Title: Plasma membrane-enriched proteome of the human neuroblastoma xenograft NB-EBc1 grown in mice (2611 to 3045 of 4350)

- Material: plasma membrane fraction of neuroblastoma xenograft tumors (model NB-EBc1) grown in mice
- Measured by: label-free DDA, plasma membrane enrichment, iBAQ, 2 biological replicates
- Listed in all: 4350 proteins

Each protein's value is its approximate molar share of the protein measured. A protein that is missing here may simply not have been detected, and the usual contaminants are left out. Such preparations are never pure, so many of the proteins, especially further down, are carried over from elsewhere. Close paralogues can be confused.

gene_name,protein,share (ppm),found_in
AGPAT4,1-acyl-sn-glycerol-3-phosphate acyltransferase delta,13,2/2
AGAP3,"Arf-GAP with GTPase, ANK repeat and PH domain-containing protein 3",13,2/2
SPPL3,Signal peptide peptidase-like 3,13,2/2
MITD1,MIT domain-containing protein 1,13,2/2
LGALS3BP,Galectin-3-binding protein,13,2/2
ALDH2,"Aldehyde dehydrogenase, mitochondrial",13,2/2
SLC4A7,Sodium bicarbonate cotransporter 3,13,2/2
PACSIN2,Protein kinase C and casein kinase substrate in neurons protein 2,13,2/2
MANEAL,"Glycoprotein endo-alpha-1,2-mannosidase-like protein",13,1/2
CACNG4,Voltage-dependent calcium channel gamma-4 subunit,13,1/2
TERF2,Telomeric repeat-binding factor 2,13,1/2
TMEM101,Transmembrane protein 101,13,1/2
EDC4,Enhancer of mRNA-decapping protein 4,13,2/2
THSD7B,Thrombospondin type-1 domain-containing protein 7B,13,2/2
TMEM168,Transmembrane protein 168,12,2/2
CST3,Cystatin-C,12,1/2
DCK,Deoxycytidine kinase,12,1/2
DMTN,Dematin,12,2/2
SF3A3,Splicing factor 3A subunit 3,12,2/2
GK/GK3,Glycerol kinase,12,2/2
TRMT10C,tRNA methyltransferase 10 homolog C,12,2/2
CTDSP1,Carboxy-terminal domain RNA polymerase II polypeptide A small phosphatase 1,12,2/2
UBE2Z,Ubiquitin-conjugating enzyme E2 Z,12,2/2
ACVR1,Activin receptor type-1,12,2/2
TENM4,Teneurin-4,12,2/2
SLC29A4,Equilibrative nucleoside transporter 4,12,2/2
PIP4K2A,Phosphatidylinositol 5-phosphate 4-kinase type-2 alpha,12,1/2
TMEM259,Membralin,12,2/2
SLC37A3,Sugar phosphate exchanger 3,12,2/2
PCDHGC3,Protocadherin gamma-C3,12,2/2
PIGG,"GPI ethanolamine phosphate transferase 2, catalytic subunit",12,2/2
ATRN,Attractin,12,2/2
SLC35A3,UDP-N-acetylglucosamine transporter,12,2/2
TNFRSF10B,Tumor necrosis factor receptor superfamily member 10B,12,2/2
IMPA1,Inositol monophosphatase 1,12,2/2
NOC4L,Nucleolar complex protein 4 homolog,12,2/2
TBL1XR1,F-box-like/WD repeat-containing protein TBL1XR1,12,2/2
UMAD1,UBAP1-MVB12-associated (UMA)-domain containing protein 1,12,2/2
TNFRSF10C,Tumor necrosis factor receptor superfamily member 10C,12,1/2
ACVRL1,Activin receptor type-1-like,12,2/2
CPSF3,Cleavage and polyadenylation specificity factor subunit 3,12,2/2
LTA4H,Leukotriene A-4 hydrolase,12,2/2
PSMD8,26S proteasome non-ATPase regulatory subunit 8,12,2/2
POLR2H,"DNA-directed RNA polymerases I, II, and III subunit RPABC3",12,2/2
HNRNPAB,Heterogeneous nuclear ribonucleoprotein A/B,12,2/2
DTNB,Dystrobrevin beta,12,2/2
MRPL54,Large ribosomal subunit protein mL54,12,1/2
LASP1,LIM and SH3 domain protein 1,12,2/2
CALCOCO2,Calcium-binding and coiled-coil domain-containing protein 2,12,2/2
COMMD5,COMM domain-containing protein 5,12,2/2
ASF1A,Histone chaperone ASF1A,12,2/2
NIT2,Omega-amidase NIT2,12,2/2
ZDHHC2,Palmitoyltransferase ZDHHC2,12,2/2
WDR82,WD repeat-containing protein 82,12,2/2
LPCAT4,Lysophospholipid acyltransferase LPCAT4,12,2/2
MTX3,Metaxin-3,12,2/2
PIP4K2B,Phosphatidylinositol 5-phosphate 4-kinase type-2 beta,12,2/2
NRDC,Nardilysin,12,2/2
ITGA3,Integrin alpha-3,12,2/2
TTLL12,Tubulin--tyrosine ligase-like protein 12,12,2/2
TMEM50A,Transmembrane protein 50A,12,1/2
TSNAX,Translin-associated protein X,12,1/2
SMC3,Structural maintenance of chromosomes protein 3,12,2/2
AP3D1,AP-3 complex subunit delta-1,12,2/2
MCTS1,Malignant T-cell-amplified sequence 1,12,2/2
AK1,Adenylate kinase isoenzyme 1,12,2/2
SH3GLB1,Endophilin-B1,12,2/2
EEPD1,Endonuclease/exonuclease/phosphatase family domain-containing protein 1,12,2/2
SKIC8,Superkiller complex protein 8,12,2/2
RSL1D1,Ribosomal L1 domain-containing protein 1,12,2/2
SLC30A9,"Proton-coupled zinc antiporter SLC30A9, mitochondrial",12,2/2
PCYT1A,Choline-phosphate cytidylyltransferase A,12,2/2
KHSRP,Far upstream element-binding protein 2,12,2/2
PPP1R14B,Protein phosphatase 1 regulatory subunit 14B,12,2/2
SLC19A1,Reduced folate transporter,12,2/2
SMARCC2,SWI/SNF complex subunit SMARCC2,12,2/2
SEPTIN5,Septin-5,12,2/2
IQCB1,IQ calmodulin-binding motif-containing protein 1,12,2/2
GAPVD1,GTPase-activating protein and VPS9 domain-containing protein 1,11,2/2
RRM1,Ribonucleoside-diphosphate reductase large subunit,11,2/2
RRP1,Ribosomal RNA processing protein 1 homolog A,11,1/2
PLPBP,Pyridoxal phosphate homeostasis protein,11,2/2
ARB2A,Cotranscriptional regulator ARB2A,11,2/2
JAK1,Tyrosine-protein kinase JAK1,11,2/2
F3,Tissue factor,11,2/2
RSU1,Ras suppressor protein 1,11,2/2
GIT1,ARF GTPase-activating protein GIT1,11,2/2
STAM2,Signal transducing adapter molecule 2,11,2/2
COG4,Conserved oligomeric Golgi complex subunit 4,11,2/2
USP19,Ubiquitin carboxyl-terminal hydrolase 19,11,2/2
SCAP,Sterol regulatory element-binding protein cleavage-activating protein,11,2/2
APC,Adenomatous polyposis coli protein,11,2/2
CNBP,CCHC-type zinc finger nucleic acid binding protein,11,2/2
NEDD4L,E3 ubiquitin-protein ligase NEDD4-like,11,2/2
PPP2R1B,Serine/threonine-protein phosphatase 2A 65 kDa regulatory subunit A beta isoform,11,2/2
TARDBP,TAR DNA-binding protein 43,11,2/2
SCP2,Sterol carrier protein 2,11,2/2
EFR3A,Protein EFR3 homolog A,11,2/2
GRIPAP1,GRIP1-associated protein 1,11,2/2
HSPA4L,Heat shock 70 kDa protein 4L,11,2/2
GTF3C3,General transcription factor 3C polypeptide 3,11,2/2
BLOC1S2,Biogenesis of lysosome-related organelles complex 1 subunit 2,11,1/2
COA4,"Cytochrome c oxidase assembly factor 4 homolog, mitochondrial",11,1/2
CSNK1A1,Casein kinase I isoform alpha,11,2/2
POLR2C,DNA-directed RNA polymerase II subunit RPB3,11,2/2
STIM1,Stromal interaction molecule 1,11,2/2
SBDS,Ribosome maturation protein SBDS,11,1/2
STAT3,Signal transducer and activator of transcription 3,11,2/2
ETFA,"Electron transfer flavoprotein subunit alpha, mitochondrial",11,2/2
LRRC1,Leucine-rich repeat-containing protein 1,11,1/2
GPC4,Glypican-4,11,2/2
ICA1,Islet cell autoantigen 1,11,2/2
TOLLIP,Toll-interacting protein,11,2/2
HS6ST2,Heparan-sulfate 6-O-sulfotransferase 2,11,2/2
PPP1R9A,Neurabin-1,11,2/2
VWA5B2,von Willebrand factor A domain-containing protein 5B2,11,1/2
GTF2F1,General transcription factor IIF subunit 1,11,1/2
SLC37A4,Glucose-6-phosphate exchanger SLC37A4,11,2/2
NSUN2,RNA cytosine C(5)-methyltransferase NSUN2,11,2/2
SMC1A,Structural maintenance of chromosomes protein 1A,11,2/2
ASPH,Aspartyl/asparaginyl beta-hydroxylase,11,2/2
RNASEH2A,Ribonuclease H2 subunit A,11,2/2
NUDCD1,NudC domain-containing protein 1,11,2/2
NEO1,Neogenin,11,2/2
CORO7,Coronin-7,11,2/2
RBMX,"RNA-binding motif protein, X chromosome",11,2/2
SEPTIN10,Septin-10,11,2/2
CP,Ceruloplasmin,11,1/2
ACOX1,Peroxisomal acyl-coenzyme A oxidase 1,11,2/2
STAT1,Signal transducer and activator of transcription 1-alpha/beta,11,2/2
STAU1,Double-stranded RNA-binding protein Staufen homolog 1,11,2/2
TXNRD1,"Thioredoxin reductase 1, cytoplasmic",11,2/2
SERPINB6,Serpin B6,11,2/2
BCHE,Cholinesterase,11,2/2
PPP5C,Serine/threonine-protein phosphatase 5,11,2/2
B3GLCT,"Beta-1,3-glucosyltransferase",11,2/2
PCDH1,Protocadherin-1,11,2/2
TP53BP2,Apoptosis-stimulating of p53 protein 2,11,2/2
KIF26B,Kinesin-like protein KIF26B,11,2/2
GRAMD1A,Protein Aster-A,11,2/2
CLCN5,H(+)/Cl(-) exchange transporter 5,11,2/2
SLTM,SAFB-like transcription modulator,11,1/2
SF3A1,Splicing factor 3A subunit 1,11,2/2
VPS33A,Vacuolar protein sorting-associated protein 33A,11,2/2
USP9X,Ubiquitin carboxyl-terminal hydrolase 9X,11,2/2
TNPO3,Transportin-3,11,2/2
PREP,Prolyl endopeptidase,11,2/2
GIT2,ARF GTPase-activating protein GIT2,10,2/2
MYH14,Myosin-14,10,2/2
SHISA2,Protein shisa-2 homolog,10,1/2
RABL2B/RABL2A,Rab-like protein 2B,10,2/2
IDH3A,"Isocitrate dehydrogenase [NAD] subunit alpha, mitochondrial",10,1/2
CPXM1,Probable carboxypeptidase X1,10,2/2
RADIL,Ras-associating and dilute domain-containing protein,10,2/2
C1orf43,Protein C1orf43,10,2/2
GTF3C2,General transcription factor 3C polypeptide 2,10,2/2
COA6,Cytochrome c oxidase assembly factor 6 homolog,10,2/2
SF1,Splicing factor 1,10,2/2
FAM163A,Protein FAM163A,10,2/2
PARVA,Alpha-parvin,10,2/2
EXOC3,Exocyst complex component 3,10,2/2
PARD3,Partitioning defective 3 homolog,10,2/2
UBE2Q1,Ubiquitin-conjugating enzyme E2 Q1,10,2/2
ANXA11,Annexin A11,10,2/2
TMEM214,Transmembrane protein 214,10,2/2
CENPV,Centromere protein V,10,2/2
TMEM248,Transmembrane protein 248,10,2/2
HEBP1,Heme-binding protein 1,10,2/2
HERPUD2,Homocysteine-responsive endoplasmic reticulum-resident ubiquitin-like domain member 2 protein,10,2/2
TMEM147,BOS complex subunit TMEM147,10,1/2
AMPD2,AMP deaminase 2,10,2/2
SLC35B1,Solute carrier family 35 member B1,10,1/2
COA1,Cytochrome c oxidase assembly factor 1 homolog,10,2/2
PLEC,Plectin,10,2/2
DNMT1,DNA (cytosine-5)-methyltransferase 1,10,2/2
GPSM1,G-protein-signaling modulator 1,10,2/2
KLC4,Kinesin light chain 4,10,2/2
CD320,CD320 antigen,10,1/2
SUCO,SUN domain-containing ossification factor,10,2/2
PRR11,Proline-rich protein 11,10,2/2
SRM,Spermidine synthase,10,2/2
DACH1,Dachshund homolog 1,10,2/2
BCAS2,Pre-mRNA-splicing factor SPF27,10,1/2
SH3GLB2,Endophilin-B2,10,2/2
SEC23B,Protein transport protein Sec23B,10,2/2
MAP7D1,MAP7 domain-containing protein 1,10,2/2
XPNPEP1,Xaa-Pro aminopeptidase 1,10,2/2
MAN2A1,Alpha-mannosidase 2,9.9,2/2
NUBP2,Cytosolic Fe-S cluster assembly factor NUBP2,9.9,2/2
GXYLT1,Glucoside xylosyltransferase 1,9.9,2/2
MAP2K1,Dual specificity mitogen-activated protein kinase kinase 1,9.9,2/2
NOP56,Nucleolar protein 56,9.9,2/2
ANO10,Anoctamin-10,9.9,2/2
TOMM34,Mitochondrial import receptor subunit TOM34,9.9,2/2
POMGNT1,"Protein O-linked-mannose beta-1,2-N-acetylglucosaminyltransferase 1",9.9,2/2
PDCD4,Programmed cell death protein 4,9.9,1/2
DNPH1,5-hydroxymethyl-dUMP N-hydrolase,9.9,1/2
GALC,Galactocerebrosidase,9.9,2/2
GSK3A,Glycogen synthase kinase-3 alpha,9.9,2/2
IDI1,Isopentenyl-diphosphate Delta-isomerase 1,9.8,2/2
EXOSC6,Exosome complex component MTR3,9.8,2/2
DAB2,Disabled homolog 2,9.8,2/2
NUDT21,Cleavage and polyadenylation specificity factor subunit 5,9.8,1/2
FARSB,Phenylalanine--tRNA ligase beta subunit,9.8,2/2
KLHL13,Kelch-like protein 13,9.8,2/2
SGCE,Epsilon-sarcoglycan,9.8,2/2
UPF1,Regulator of nonsense transcripts 1,9.8,2/2
LRFN3,Leucine-rich repeat and fibronectin type-III domain-containing protein 3,9.8,2/2
CEP44,Centrosomal protein of 44 kDa,9.8,2/2
CDK17,Cyclin-dependent kinase 17,9.8,2/2
PLPPR4,Phospholipid phosphatase-related protein type 4,9.8,2/2
TES,Testin,9.7,2/2
LRRC8B,Volume-regulated anion channel subunit LRRC8B,9.7,2/2
CLMN,Calmin,9.7,1/2
VPS11,Vacuolar protein sorting-associated protein 11 homolog,9.7,2/2
CDC16,Cell division cycle protein 16 homolog,9.7,2/2
GSTM2,Glutathione S-transferase Mu 2,9.7,1/2
EIF4EBP1,Eukaryotic translation initiation factor 4E-binding protein 1,9.7,1/2
EXOC1,Exocyst complex component 1,9.7,2/2
PCDHB8,Protocadherin beta-8,9.6,2/2
TRAPPC1,Trafficking protein particle complex subunit 1,9.6,1/2
PRPF8,Pre-mRNA-processing-splicing factor 8,9.6,2/2
AARSD1,Alanyl-tRNA editing protein Aarsd1,9.6,2/2
UQCC1,Ubiquinol-cytochrome c reductase complex assembly factor 1,9.6,2/2
LYSMD3,LysM and putative peptidoglycan-binding domain-containing protein 3,9.6,2/2
DDX47,Probable ATP-dependent RNA helicase DDX47,9.6,2/2
LAMP2,Lysosome-associated membrane glycoprotein 2,9.6,2/2
NUDCD3,NudC domain-containing protein 3,9.5,2/2
CRIP1,Cysteine-rich protein 1,9.5,1/2
LUC7L3,Luc7-like protein 3,9.5,2/2
P2RX4,P2X purinoceptor 4,9.5,2/2
FGFR1OP2,FGFR1 oncogene partner 2,9.5,2/2
GBF1,Golgi-specific brefeldin A-resistance guanine nucleotide exchange factor 1,9.5,2/2
CSTF3,Cleavage stimulation factor subunit 3,9.5,1/2
TMEM175,Endosomal/lysosomal proton channel TMEM175,9.5,2/2
DHX36,ATP-dependent DNA/RNA helicase DHX36,9.5,2/2
SMPD4,Sphingomyelin phosphodiesterase 4,9.4,2/2
MRPL37,Large ribosomal subunit protein mL37,9.4,2/2
FTSJ1,tRNA (cytidine(32)/guanosine(34)-2'-O)-methyltransferase,9.4,1/2
SLC20A1,Sodium-dependent phosphate transporter 1,9.4,1/2
AARS1,"Alanine--tRNA ligase, cytoplasmic",9.4,2/2
CLCN4,H(+)/Cl(-) exchange transporter 4,9.4,2/2
CPVL,Probable serine carboxypeptidase CPVL,9.4,2/2
CCDC93,Coiled-coil domain-containing protein 93,9.4,2/2
SCARB1,Scavenger receptor class B member 1,9.4,2/2
GATAD2B,Transcriptional repressor p66-beta,9.4,2/2
SVOP,Synaptic vesicle 2-related protein,9.4,1/2
SLC25A12,"Electrogenic aspartate/glutamate antiporter SLC25A12, mitochondrial",9.4,2/2
GNPNAT1,Glucosamine 6-phosphate N-acetyltransferase,9.3,1/2
ERMP1,Endoplasmic reticulum metallopeptidase 1,9.3,2/2
LNPEP,Leucyl-cystinyl aminopeptidase,9.3,2/2
EXOSC1,Exosome complex component CSL4,9.3,2/2
ISYNA1,Inositol-3-phosphate synthase 1,9.3,2/2
MRPS14,Small ribosomal subunit protein uS14m,9.3,1/2
EIF2B4,Translation initiation factor eIF2B subunit delta,9.3,2/2
GTPBP1,GTP-binding protein 1,9.3,2/2
SDHC,"Succinate dehydrogenase cytochrome b560 subunit, mitochondrial",9.2,1/2
HNRNPR,Heterogeneous nuclear ribonucleoprotein R,9.2,2/2
SLC30A5,Proton-coupled zinc antiporter SLC30A5,9.2,2/2
RCE1,CAAX prenyl protease 2,9.2,1/2
FTSJ3,pre-rRNA 2'-O-ribose RNA methyltransferase FTSJ3,9.2,2/2
SPN,Leukosialin,9.2,1/2
STIM2,Stromal interaction molecule 2,9.2,2/2
LYAR,Cell growth-regulating nucleolar protein,9.2,2/2
CDC5L,Cell division cycle 5-like protein,9.2,2/2
LRRC40,Leucine-rich repeat-containing protein 40,9.2,2/2
PBXIP1,Pre-B-cell leukemia transcription factor-interacting protein 1,9.1,2/2
BPNT1,"3'(2'),5'-bisphosphate nucleotidase 1",9.1,2/2
SPECC1L,Cytospin-A,9.1,2/2
ZDHHC17,Palmitoyltransferase ZDHHC17,9.1,2/2
PPM1B,Protein phosphatase 1B,9.1,2/2
ELP2,Elongator complex protein 2,9,2/2
PABPC4,Polyadenylate-binding protein 4,9,2/2
XPO7,Exportin-7,9,2/2
SYT4,Synaptotagmin-4,9,2/2
FBXL2,F-box/LRR-repeat protein 2,9,1/2
PRIM1,DNA primase small subunit,9,2/2
ABL2,Tyrosine-protein kinase ABL2,9,2/2
FLAD1,FAD synthase,9,2/2
NUBP1,Cytosolic Fe-S cluster assembly factor NUBP1,9,2/2
PHOX2B,Paired mesoderm homeobox protein 2B,9,1/2
RSF1,Remodeling and spacing factor 1,8.9,2/2
OGFOD3,2-oxoglutarate and iron-dependent oxygenase domain-containing protein 3,8.9,1/2
BRIX1,Ribosome biogenesis protein BRX1 homolog,8.9,1/2
PRPF4,U4/U6 small nuclear ribonucleoprotein Prp4,8.9,2/2
TMEM65,Transmembrane protein 65,8.9,1/2
GBP1,Guanylate-binding protein 1,8.9,1/2
EXOC2,Exocyst complex component 2,8.9,2/2
SUPT7L,STAGA complex 65 subunit gamma,8.9,2/2
TIMP1,Metalloproteinase inhibitor 1,8.8,1/2
NIFK,MKI67 FHA domain-interacting nucleolar phosphoprotein,8.8,2/2
XRN2,5'-3' exoribonuclease 2,8.8,2/2
SLC12A4,Solute carrier family 12 member 4,8.8,2/2
ETFB,Electron transfer flavoprotein subunit beta,8.8,2/2
RMND1,Required for meiotic nuclear division protein 1 homolog,8.8,2/2
YTHDF2,YTH domain-containing family protein 2,8.8,2/2
CUX1,Protein CASP,8.8,2/2
C2orf72,Uncharacterized protein C2orf72,8.8,2/2
ACACA,Acetyl-CoA carboxylase 1,8.8,2/2
SF3A2,Splicing factor 3A subunit 2,8.8,2/2
ATP6V1G2,V-type proton ATPase subunit G 2,8.8,1/2
PKP2,Plakophilin-2,8.7,2/2
TP53BP1,TP53-binding protein 1,8.7,2/2
GATD3,"Glutamine amidotransferase-like class 1 domain-containing protein 3, mitochondrial",8.7,2/2
TIA1,Cytotoxic granule associated RNA binding protein TIA1,8.7,2/2
C6orf89,Bombesin receptor-activated protein C6orf89,8.7,1/2
SF3B5,Splicing factor 3B subunit 5,8.7,1/2
CLU,Clusterin,8.7,2/2
SAP30BP,SAP30-binding protein,8.7,2/2
SEH1L,Nucleoporin SEH1,8.7,2/2
NUP85,Nuclear pore complex protein Nup85,8.7,2/2
MRPL3,Large ribosomal subunit protein uL3m,8.6,2/2
TBC1D10B,TBC1 domain family member 10B,8.6,2/2
VASP,Vasodilator-stimulated phosphoprotein,8.6,2/2
UBXN6,UBX domain-containing protein 6,8.6,2/2
NAA50,N-alpha-acetyltransferase 50,8.5,1/2
MRPL20,Large ribosomal subunit protein bL20m,8.5,2/2
PRPSAP2,Phosphoribosyl pyrophosphate synthase-associated protein 2,8.5,2/2
NUP214,Nuclear pore complex protein Nup214,8.5,2/2
RAB3GAP1,Rab3 GTPase-activating protein catalytic subunit,8.5,2/2
FAR1,Fatty acyl-CoA reductase 1,8.5,2/2
NELFCD,Negative elongation factor C/D,8.5,2/2
ADGRG1,Adhesion G-protein coupled receptor G1,8.5,1/2
CNOT2,CCR4-NOT transcription complex subunit 2,8.4,2/2
CLASP1,CLIP-associating protein 1,8.4,2/2
SNX9,Sorting nexin-9,8.4,2/2
XIRP2,Xin actin-binding repeat-containing protein 2,8.4,1/2
CLN3,Battenin,8.4,2/2
PYGM,"Glycogen phosphorylase, muscle form",8.4,2/2
USP12,Ubiquitin carboxyl-terminal hydrolase 12,8.4,2/2
CCDC88A,Girdin,8.4,2/2
MAN1A1,"Mannosyl-oligosaccharide 1,2-alpha-mannosidase IA",8.4,2/2
ADAM9,Disintegrin and metalloproteinase domain-containing protein 9,8.4,2/2
PLCB4,"1-phosphatidylinositol 4,5-bisphosphate phosphodiesterase beta-4",8.4,2/2
RGS4,Regulator of G-protein signaling 4,8.3,1/2
RUNDC3A,RUN domain-containing protein 3A,8.3,2/2
ARMC6,Armadillo repeat-containing protein 6,8.3,1/2
CD74,HLA class II histocompatibility antigen gamma chain,8.3,1/2
ALPL,"Alkaline phosphatase, tissue-nonspecific isozyme",8.3,2/2
AMOT,Angiomotin,8.3,2/2
CAMK2D,Calcium/calmodulin-dependent protein kinase type II subunit delta,8.3,2/2
HCFC1,Host cell factor 1,8.3,2/2
BIN1,Myc box-dependent-interacting protein 1,8.3,2/2
SLC18A2,Synaptic vesicular amine transporter,8.3,1/2
GALNT16,Polypeptide N-acetylgalactosaminyltransferase 16,8.2,2/2
SLC38A10,Solute carrier family 38 member 10,8.2,2/2
PLEKHH3,Pleckstrin homology domain-containing family H member 3,8.2,2/2
BORCS6,BLOC-1-related complex subunit 6,8.2,2/2
ARMH3,Armadillo-like helical domain-containing protein 3,8.2,2/2
KPNA1,Importin subunit alpha-5,8.2,2/2
CCM2,Cerebral cavernous malformations 2 protein,8.2,2/2
GSTO1,Glutathione S-transferase omega-1,8.2,2/2
NELFB,Negative elongation factor B,8.1,2/2
PLXNB1,Plexin-B1,8.1,2/2
GOT1,"Aspartate aminotransferase, cytoplasmic",8.1,2/2
ADGRA2,Adhesion G protein-coupled receptor A2,8.1,1/2
ATAD3B,ATPase family AAA domain-containing protein 3B,8.1,2/2
UBXN7,UBX domain-containing protein 7,8.1,1/2
SORD,Sorbitol dehydrogenase,8.1,1/2
TMEM38B,Trimeric intracellular cation channel type B,8.1,1/2
RAI14,Ankycorbin,8.1,2/2
TIMP2,Metalloproteinase inhibitor 2,8,1/2
SIRPA,Tyrosine-protein phosphatase non-receptor type substrate 1,8,2/2
LZTFL1,Leucine zipper transcription factor-like protein 1,8,2/2
MOXD1,DBH-like monooxygenase protein 1,8,2/2
PTPN2,Tyrosine-protein phosphatase non-receptor type 2,8,2/2
TXN2,"Thioredoxin, mitochondrial",8,1/2
GAB2,GRB2-associated-binding protein 2,8,2/2
SBF1,Myotubularin-related protein 5,8,2/2
MFSD14A,Hippocampus abundant transcript 1 protein,8,2/2
LRCH2,Leucine-rich repeat and calponin homology domain-containing protein 2,8,2/2
MACF1,"Microtubule-actin cross-linking factor 1, isoforms 1/2/3/4/5",8,2/2
BMERB1,bMERB domain-containing protein 1,7.9,2/2
GLA,Alpha-galactosidase A,7.9,2/2
FUT8,"Alpha-(1,6)-fucosyltransferase",7.9,2/2
TTYH3,Protein tweety homolog 3,7.9,2/2
MAOB,Amine oxidase [flavin-containing] B,7.9,1/2
FKBP15,FK506-binding protein 15,7.9,2/2
G3BP2,Ras GTPase-activating protein-binding protein 2,7.9,2/2
MCRIP1,Mapk-regulated corepressor-interacting protein 1,7.9,1/2
TAPT1,Transmembrane anterior posterior transformation protein 1 homolog,7.9,2/2
PPM1L,Protein phosphatase 1L,7.9,2/2
DPP3,Dipeptidyl peptidase 3,7.9,2/2
ARL10,ADP-ribosylation factor-like protein 10,7.9,1/2
ZFPL1,Zinc finger protein-like 1,7.9,1/2
DPY19L3,Protein C-mannosyl-transferase DPY19L3,7.9,2/2
CS,"Citrate synthase, mitochondrial",7.9,2/2
SLC26A6,Solute carrier family 26 member 6,7.9,2/2
TCEAL4,Transcription elongation factor A protein-like 4,7.9,2/2
DISP2,Protein dispatched homolog 2,7.8,2/2
TOM1,Target of Myb1 membrane trafficking protein,7.8,2/2
RAB33B,Ras-related protein Rab-33B,7.8,1/2
GALNT7,N-acetylgalactosaminyltransferase 7,7.8,2/2
SETMAR,Histone-lysine N-methyltransferase SETMAR,7.8,1/2
CNOT1,CCR4-NOT transcription complex subunit 1,7.8,2/2
DAP3,Small ribosomal subunit protein mS29,7.8,2/2
ARPP19,cAMP-regulated phosphoprotein 19,7.8,1/2
SLC25A40,Mitochondrial glutathione transporter SLC25A40,7.8,1/2
TUBB4A,Tubulin beta-4A chain,7.8,1/2
ARV1,Protein ARV1,7.8,2/2
GMPR2,GMP reductase 2,7.7,2/2
FUBP3,Far upstream element-binding protein 3,7.7,2/2
DCAF7,DDB1- and CUL4-associated factor 7,7.6,2/2
UFC1,Ubiquitin-fold modifier-conjugating enzyme 1,7.6,1/2
PEX13,Peroxisomal membrane protein PEX13,7.6,2/2
MRPS18B,Small ribosomal subunit protein mS40,7.6,2/2
NUP58,Nucleoporin p58/p45,7.6,1/2
GGA1,ADP-ribosylation factor-binding protein GGA1,7.6,2/2
ANKFY1,Rabankyrin-5,7.6,2/2
GRN,Progranulin,7.5,2/2
HNRNPLL,Heterogeneous nuclear ribonucleoprotein L-like,7.5,2/2
UBLCP1,Ubiquitin-like domain-containing CTD phosphatase 1,7.5,2/2
SPAG9,C-Jun-amino-terminal kinase-interacting protein 4,7.5,2/2
BABAM1,BRISC and BRCA1-A complex member 1,7.5,2/2
SLC27A3,Long-chain fatty acid transport protein 3,7.5,2/2
TRIO,Triple functional domain protein,7.5,2/2
CPPED1,Serine/threonine-protein phosphatase CPPED1,7.5,1/2
TAMM41,"Phosphatidate cytidylyltransferase, mitochondrial",7.5,2/2
TAX1BP1,Tax1-binding protein 1,7.5,2/2
PRRT4,Proline-rich transmembrane protein 4,7.5,2/2
UBE2R2,Ubiquitin-conjugating enzyme E2 R2,7.4,1/2
SLC29A2,Equilibrative nucleoside transporter 2,7.4,1/2
APEH,Acylamino-acid-releasing enzyme,7.4,2/2
WDR45B,WD repeat domain phosphoinositide-interacting protein 3,7.4,1/2
ECSIT,"Evolutionarily conserved signaling intermediate in Toll pathway, mitochondrial",7.4,2/2
TBCC,Tubulin-specific chaperone C,7.3,2/2
MRPS35,Small ribosomal subunit protein mS35,7.3,2/2
PTPN12,Tyrosine-protein phosphatase non-receptor type 12,7.3,2/2
PHOX2A,Paired mesoderm homeobox protein 2A,7.3,2/2
SLC27A1,Long-chain fatty acid transport protein 1,7.3,2/2
MEGF9,Multiple epidermal growth factor-like domains protein 9,7.2,2/2
CSNK1E,Casein kinase I isoform epsilon,7.2,2/2
ANXA3,Annexin A3,7.2,2/2
WNK1,Serine/threonine-protein kinase WNK1,7.2,2/2
EGFLAM,Pikachurin,7.2,1/2